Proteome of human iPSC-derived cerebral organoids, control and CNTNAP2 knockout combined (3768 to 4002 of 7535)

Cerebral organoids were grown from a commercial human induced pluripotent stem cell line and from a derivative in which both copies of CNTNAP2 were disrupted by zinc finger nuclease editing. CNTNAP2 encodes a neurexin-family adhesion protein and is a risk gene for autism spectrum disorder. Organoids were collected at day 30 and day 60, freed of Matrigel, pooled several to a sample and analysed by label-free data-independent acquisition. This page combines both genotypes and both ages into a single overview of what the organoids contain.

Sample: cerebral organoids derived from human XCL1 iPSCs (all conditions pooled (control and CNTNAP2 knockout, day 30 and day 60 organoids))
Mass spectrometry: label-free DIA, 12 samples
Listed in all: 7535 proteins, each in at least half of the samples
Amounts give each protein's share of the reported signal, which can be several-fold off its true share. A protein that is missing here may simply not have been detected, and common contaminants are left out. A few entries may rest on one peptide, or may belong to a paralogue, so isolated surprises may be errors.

DCHS1 (Protocadherin-16): 19 ppm; FAM234A (Protein FAM234A): 19 ppm; C9orf78 (Splicing factor C9orf78): 19 ppm; TCF20 (Transcription factor 20): 19 ppm; PHLDB1 (Pleckstrin homology-like domain family B member 1): 19 ppm; RWDD4 (RWD domain-containing protein 4): 19 ppm; TSPAN7 (Tetraspanin-7): 19 ppm; ZNF609 (Zinc finger protein 609): 19 ppm; GOLM1 (Golgi membrane protein 1): 19 ppm; CPD (Carboxypeptidase D): 19 ppm; CHD2 (Chromodomain-helicase-DNA-binding protein 2): 19 ppm; PHAX (Phosphorylated adapter RNA export protein): 19 ppm; ACOT8 (Acyl-coenzyme A thioesterase 8): 19 ppm; NEK1 (Serine/threonine-protein kinase Nek1): 19 ppm; MYL9 (Myosin regulatory light polypeptide 9): 19 ppm, found in 8 of 12; PKN1 (Serine/threonine-protein kinase N1): 19 ppm; SRF (Serum response factor): 19 ppm, found in 11 of 12; UNK (RING finger protein unkempt homolog): 19 ppm; NXT1 (NTF2-related export protein 1): 19 ppm; PCM1 (Pericentriolar material 1 protein): 19 ppm; GPKOW (G-patch domain and KOW motifs-containing protein): 19 ppm; LIX1L (LIX1-like protein): 19 ppm; ZNF823 (Zinc finger protein 823): 19 ppm; SLC7A1 (High affinity cationic amino acid transporter 1): 19 ppm; BUD23 (18S rRNA (guanine-N(7))-methyltransferase): 19 ppm.
REPS1 (RalBP1-associated Eps domain-containing protein 1): 19 ppm; ERLEC1 (Endoplasmic reticulum lectin 1): 19 ppm; SETD7 (Histone-lysine N-methyltransferase SETD7): 19 ppm; CD34 (Hematopoietic progenitor cell antigen CD34): 19 ppm; NUDT12 (NAD-capped RNA hydrolase NUDT12): 19 ppm; CDC34 (Ubiquitin-conjugating enzyme E2 R1): 19 ppm; C8orf33 (UPF0488 protein C8orf33): 19 ppm; TSEN15 (tRNA-splicing endonuclease subunit Sen15): 19 ppm; AKAP9 (A-kinase anchor protein 9): 19 ppm; SMYD5 (Protein-lysine N-trimethyltransferase SMYD5): 19 ppm; COA3 (Cytochrome c oxidase assembly factor 3 homolog, mitochondrial): 19 ppm; FAM89B (Leucine repeat adapter protein 25): 19 ppm; MDN1 (Midasin): 19 ppm; PPP4R1 (Serine/threonine-protein phosphatase 4 regulatory subunit 1): 19 ppm; NEDD1 (Protein NEDD1): 19 ppm; CDK11B (Cyclin-dependent kinase 11B): 19 ppm; RASSF2 (Ras association domain-containing protein 2): 19 ppm; FNTB (Protein farnesyltransferase subunit beta): 19 ppm; SMAD3 (Mothers against decapentaplegic homolog 3): 19 ppm; WIPF2 (WAS/WASL-interacting protein family member 2): 19 ppm; TMEFF1 (Tomoregulin-1): 19 ppm; FAM241B (Protein FAM241B): 19 ppm, found in 11 of 12; NECTIN3 (Nectin-3): 19 ppm, found in 8 of 12; LGALSL (Galectin-related protein): 19 ppm; PUM3 (Pumilio homolog 3): 19 ppm.
L3MBTL3 (Lethal(3)malignant brain tumor-like protein 3): 19 ppm; PHF14 (PHD finger protein 14): 19 ppm; RBMXL1 (RNA binding motif protein, X-linked-like-1): 19 ppm; ZC3H13 (Zinc finger CCCH domain-containing protein 13): 19 ppm; TRABD (TraB domain-containing protein): 19 ppm; SDK2 (Protein sidekick-2): 19 ppm; SNAPIN (SNARE-associated protein Snapin): 19 ppm; ATG9A (Autophagy-related protein 9A): 19 ppm; N4BP1 (NEDD4-binding protein 1): 19 ppm; LIG1 (DNA ligase 1): 19 ppm; EYA3 (Protein phosphatase EYA3): 19 ppm; VLDLR (Very low-density lipoprotein receptor): 19 ppm; STARD3NL (STARD3 N-terminal-like protein): 19 ppm; EPN2 (Epsin-2): 19 ppm; EED (Polycomb protein EED): 19 ppm; BYSL (Bystin): 19 ppm; LIMS1 (LIM and senescent cell antigen-like-containing domain protein 1): 19 ppm; PBXIP1 (Pre-B-cell leukemia transcription factor-interacting protein 1): 19 ppm; RABAC1 (Prenylated Rab acceptor protein 1): 19 ppm; SDHD (Succinate dehydrogenase [ubiquinone] cytochrome b small subunit, mitochondrial): 19 ppm; ALG1 (Chitobiosyldiphosphodolichol beta-mannosyltransferase): 19 ppm; CPSF4 (Cleavage and polyadenylation specificity factor subunit 4): 18 ppm; PPP1R21 (Protein phosphatase 1 regulatory subunit 21): 18 ppm; GGT7 (Glutathione hydrolase 7): 18 ppm; CDC16 (Cell division cycle protein 16 homolog): 18 ppm.
STXBP6 (Syntaxin-binding protein 6): 18 ppm; PIK3C2A (Phosphatidylinositol 4-phosphate 3-kinase C2 domain-containing subunit alpha): 18 ppm; FYTTD1 (UAP56-interacting factor): 18 ppm; ADA (Adenosine deaminase): 18 ppm; RBM27 (RNA-binding protein 27): 18 ppm; NFIA (Nuclear factor 1 A-type): 18 ppm; RSBN1 (Lysine-specific demethylase 9): 18 ppm; NAGA (Alpha-N-acetylgalactosaminidase): 18 ppm; STAG1 (Cohesin subunit SA-1): 18 ppm; EGLN1 (Egl nine homolog 1): 18 ppm; EMC6 (ER membrane protein complex subunit 6): 18 ppm; FBLL1 (RNA 2'-O-methyltransferase FBLL1): 18 ppm; DPP4 (Dipeptidyl peptidase 4): 18 ppm, found in 11 of 12; GOLT1B (Vesicle transport protein GOT1B): 18 ppm; TRMT1 (tRNA (guanine(26)-N(2))-dimethyltransferase): 18 ppm; COL6A6 (Collagen alpha-6(VI) chain): 18 ppm, found in 7 of 12; TMEM123 (Porimin): 18 ppm; STRA6 (Receptor for retinol uptake STRA6): 18 ppm, found in 11 of 12; KATNB1 (Katanin p80 WD40 repeat-containing subunit B1): 18 ppm; MYD88 (Myeloid differentiation primary response protein MyD88): 18 ppm; PHF21A (PHD finger protein 21A): 18 ppm; METTL9 (Protein-L-histidine N-pros-methyltransferase): 18 ppm; MTHFR (Methylenetetrahydrofolate reductase (NADPH)): 18 ppm; PATZ1 (POZ-, AT hook-, and zinc finger-containing protein 1): 18 ppm; PPAN (Suppressor of SWI4 1 homolog): 18 ppm.
MMTAG2 (Multiple myeloma tumor-associated protein 2): 18 ppm; SERINC1 (Serine incorporator 1): 18 ppm; BORCS5 (BLOC-1-related complex subunit 5): 18 ppm; AIF1L (Allograft inflammatory factor 1-like): 18 ppm; APBB1 (Amyloid beta precursor protein binding family B member 1): 18 ppm; DCP1A (mRNA-decapping enzyme 1A): 18 ppm; SHPRH (E3 ubiquitin-protein ligase SHPRH): 18 ppm; SPDL1 (Protein Spindly): 18 ppm; FAM91A1 (Protein FAM91A1): 18 ppm; TMED8 (Protein TMED8): 18 ppm; COL19A1 (Collagen alpha-1(XIX) chain): 18 ppm, found in 8 of 12; GALNT1 (Polypeptide N-acetylgalactosaminyltransferase 1): 18 ppm; LXN (Latexin): 18 ppm; PRKCD (Protein kinase C delta type): 18 ppm; IGFN1 (Immunoglobulin-like and fibronectin type III domain-containing protein 1): 18 ppm; ATP8A1 (Phospholipid-transporting ATPase IA): 18 ppm; PSMG3 (Proteasome assembly chaperone 3): 18 ppm; NFYB (Nuclear transcription factor Y subunit beta): 18 ppm; BUD13 (BUD13 homolog): 18 ppm; VASH1 (Tubulinyl-Tyr carboxypeptidase 1): 18 ppm; GRK2 (Beta-adrenergic receptor kinase 1): 18 ppm; CDYL (Chromodomain Y-like protein): 18 ppm; KDM4B (Lysine-specific demethylase 4B): 18 ppm; MED16 (Mediator of RNA polymerase II transcription subunit 16): 18 ppm; MLH1 (DNA mismatch repair protein Mlh1): 18 ppm.
RAPH1 (Ras-associated and pleckstrin homology domains-containing protein 1): 18 ppm; CELSR2 (Cadherin EGF LAG seven-pass G-type receptor 2): 18 ppm; REEP2 (Receptor expression-enhancing protein 2): 18 ppm; SCAMP2 (Secretory carrier-associated membrane protein 2): 18 ppm; MIOS (GATOR2 complex protein MIOS): 18 ppm; UBR7 (Putative E3 ubiquitin-protein ligase UBR7): 18 ppm; DDX41 (Probable ATP-dependent RNA helicase DDX41): 18 ppm; EPDR1 (Mammalian ependymin-related protein 1): 18 ppm; LRRK1 (Leucine-rich repeat serine/threonine-protein kinase 1): 18 ppm; EXOSC5 (Exosome complex component RRP46): 18 ppm; FGD4 (FYVE, RhoGEF and PH domain-containing protein 4): 18 ppm; TAF9B (Transcription initiation factor TFIID subunit 9B): 18 ppm; ALAD (Delta-aminolevulinic acid dehydratase): 18 ppm; SCAMP5 (Secretory carrier-associated membrane protein 5): 18 ppm; TSC2 (Tuberin): 18 ppm; EPPK1 (Epiplakin): 18 ppm; FRZB (Secreted frizzled-related protein 3): 18 ppm, found in 11 of 12; MRPL23 (Large ribosomal subunit protein uL23m): 18 ppm; NRP2 (Neuropilin-2): 18 ppm; PAK1IP1 (p21-activated protein kinase-interacting protein 1): 18 ppm; KIAA1217 (Sickle tail protein homolog): 18 ppm; DNAJC2 (DnaJ homolog subfamily C member 2): 18 ppm; IPO13 (Importin-13): 18 ppm; NR2F2 (COUP transcription factor 2): 18 ppm; FHIT (Bis(5'-adenosyl)-triphosphatase): 18 ppm.
WDR91 (WD repeat-containing protein 91): 18 ppm; SLC1A4 (Neutral amino acid transporter A): 18 ppm; OTULIN (Ubiquitin thioesterase otulin): 18 ppm; MTMR6 (Phosphatidylinositol-3,5-bisphosphate 3-phosphatase MTMR6): 18 ppm; FRMD4A (FERM domain-containing protein 4A): 18 ppm; PNPLA8 (Calcium-independent phospholipase A2-gamma): 18 ppm; HIP1R (Huntingtin-interacting protein 1-related protein): 18 ppm; MVB12A (Multivesicular body subunit 12A): 18 ppm; SCD5 (Stearoyl-CoA desaturase 5): 18 ppm; LRCH2 (Leucine-rich repeat and calponin homology domain-containing protein 2): 18 ppm; PTDSS2 (Phosphatidylserine synthase 2): 18 ppm; TBCEL (Tubulin-specific chaperone cofactor E-like protein): 18 ppm; GLS (Glutaminase kidney isoform, mitochondrial): 18 ppm; KIAA1549 (UPF0606 protein KIAA1549): 18 ppm; PPM1L (Protein phosphatase 1L): 18 ppm; THSD7A (Thrombospondin type-1 domain-containing protein 7A): 18 ppm; TOM1L2 (TOM1-like protein 2): 18 ppm; POLR2I (DNA-directed RNA polymerase II subunit RPB9): 18 ppm; MRPS9 (Small ribosomal subunit protein uS9m): 18 ppm; KIF5A (Kinesin heavy chain isoform 5A): 18 ppm; ZNF346 (Zinc finger protein 346): 18 ppm; TRIP6 (Thyroid receptor-interacting protein 6): 17 ppm; WASHC3 (WASH complex subunit 3): 17 ppm; WNK1 (Serine/threonine-protein kinase WNK1): 17 ppm; LRWD1 (Leucine-rich repeat and WD repeat-containing protein 1): 17 ppm.
SEC14L2 (SEC14-like protein 2): 17 ppm; AGPAT5 (1-acyl-sn-glycerol-3-phosphate acyltransferase epsilon): 17 ppm; GNA12 (Guanine nucleotide-binding protein subunit alpha-12): 17 ppm; TDP2 (Tyrosyl-DNA phosphodiesterase 2): 17 ppm; SLAIN2 (SLAIN motif-containing protein 2): 17 ppm; TMEM184C (Transmembrane protein 184C): 17 ppm; ISCA1 (Iron-sulfur cluster assembly 1 homolog, mitochondrial): 17 ppm; BLOC1S1 (Biogenesis of lysosome-related organelles complex 1 subunit 1): 17 ppm; METTL2B (tRNA N(3)-cytidine methyltransferase METTL2B): 17 ppm; STBD1 (Starch-binding domain-containing protein 1): 17 ppm; COL20A1 (Collagen alpha-1(XX) chain): 17 ppm, found in 7 of 12; CTSL (Procathepsin L): 17 ppm; PLXNA2 (Plexin-A2): 17 ppm; SNCB (Beta-synuclein): 17 ppm, found in 10 of 12; EIF4ENIF1 (Eukaryotic translation initiation factor 4E transporter): 17 ppm; WDHD1 (WD repeat and HMG-box DNA-binding protein 1): 17 ppm; DDR1 (Epithelial discoidin domain-containing receptor 1): 17 ppm; TMX2 (Thioredoxin-related transmembrane protein 2): 17 ppm; CERT1 (Ceramide transfer protein): 17 ppm; MPHOSPH8 (M-phase phosphoprotein 8): 17 ppm; FOXK2 (Forkhead box protein K2): 17 ppm; EPHA7 (Ephrin type-A receptor 7): 17 ppm; NACAD (NAC-alpha domain-containing protein 1): 17 ppm; CLPX (ATP-dependent clpX-like chaperone, mitochondrial): 17 ppm; RPTOR (Regulatory-associated protein of mTOR): 17 ppm.
PRKD2 (Serine/threonine-protein kinase D2): 17 ppm; PHKB (Phosphorylase b kinase regulatory subunit beta): 17 ppm; TBC1D7 (TBC1 domain family member 7): 17 ppm; MOXD1 (DBH-like monooxygenase protein 1): 17 ppm; PPP4R3B (Serine/threonine-protein phosphatase 4 regulatory subunit 3B): 17 ppm; TUBAL3 (Tubulin alpha chain-like 3): 17 ppm, found in 7 of 12; STON1 (Stonin-1): 17 ppm; TRAPPC12 (Trafficking protein particle complex subunit 12): 17 ppm; ACSF2 (Medium-chain acyl-CoA ligase ACSF2, mitochondrial): 17 ppm; RNF181 (E3 ubiquitin-protein ligase RNF181): 17 ppm; PPFIBP1 (Liprin-beta-1): 17 ppm; PATL1 (Protein PAT1 homolog 1): 17 ppm; PYCR3 (Pyrroline-5-carboxylate reductase 3): 17 ppm; SMG1 (Serine/threonine-protein kinase SMG1): 17 ppm; ATP9A (Probable phospholipid-transporting ATPase IIA): 17 ppm; URI1 (Unconventional prefoldin RPB5 interactor 1): 17 ppm; EPHB3 (Ephrin type-B receptor 3): 17 ppm; NBN (Nibrin): 17 ppm; MTA3 (Metastasis-associated protein MTA3): 17 ppm; RAB34: 17 ppm; B3GLCT (Beta-1,3-glucosyltransferase): 17 ppm; UTP3 (Something about silencing protein 10): 17 ppm; MPO (Myeloperoxidase): 17 ppm, found in 6 of 12; NMT2 (Glycylpeptide N-tetradecanoyltransferase 2): 17 ppm; CACNA2D2 (Voltage-dependent calcium channel subunit alpha-2/delta-2): 17 ppm.
NGLY1 (Peptide-N(4)-(N-acetyl-beta-glucosaminyl)asparagine amidase): 17 ppm; TMEM209 (Transmembrane protein 209): 17 ppm; CDC40 (Pre-mRNA-processing factor 17): 17 ppm; SSU72 (RNA polymerase II subunit A C-terminal domain phosphatase SSU72): 17 ppm; SURF6 (Surfeit locus protein 6): 17 ppm; XPC (DNA repair protein complementing XP-C cells): 17 ppm; HGH1 (Protein HGH1 homolog): 17 ppm; WASF2 (Actin-binding protein WASF2): 17 ppm; PPP6R1 (Serine/threonine-protein phosphatase 6 regulatory subunit 1): 17 ppm; YJU2 (Splicing factor YJU2): 17 ppm.